Transformer 2 alpha homolog (TRA2A) in Equus caballus

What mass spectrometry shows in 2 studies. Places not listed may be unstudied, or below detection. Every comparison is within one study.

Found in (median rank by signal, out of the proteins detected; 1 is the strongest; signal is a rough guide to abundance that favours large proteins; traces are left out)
  articular cartilage; #1800 of 3000 (1 study)
  superficial digital flexor tendon; #2400 of 4600 (1 study)
  common digital extensor tendon; #2500 of 3800 (1 study)
  deep digital flexor tendon; #2700 of 3900 (1 study)